**Pseudomonas aeruginosa sdaA (L-serine dehydratase)**

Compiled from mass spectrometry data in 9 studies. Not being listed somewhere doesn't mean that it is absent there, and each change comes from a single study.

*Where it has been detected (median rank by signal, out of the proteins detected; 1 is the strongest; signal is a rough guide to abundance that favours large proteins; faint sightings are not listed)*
- cultured cells (Pseudomonas aeruginosa with Pseudomonas phage WCHPA-P1)	rank 1000 of 3400 (1 study)
- cultured cells	rank 1400 of 3800 (6 studies, 780 to 1600)

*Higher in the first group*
- oxaborole-resistant mutant 5 vs wild type, in Pseudomonas aeruginosa cultured in LB medium to early stationary phase: 1.5-fold (n=4)
- oxaborole-resistant mutant 7 vs wild type, in Pseudomonas aeruginosa cultured in LB medium to early stationary phase: 1.8-fold (n=4)

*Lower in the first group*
- nutrient-replete growth vs 48 h nitrogen starvation, in Pseudomonas aeruginosa UCBPP-PA14 cells in MOPS minimal medium: 8.6-fold (n=4)

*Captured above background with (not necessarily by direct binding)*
- heme probe IW39 vs DMSO, cells grown in minimal medium, in probe-labelled, biotin-enriched proteins from Pseudomonas aeruginosa PAO1 cells: 3-fold (n=4)
- heme probe IW28 vs DMSO, in probe-labelled, biotin-enriched proteins from Pseudomonas aeruginosa PAO1 cells: 2.3-fold (n=4)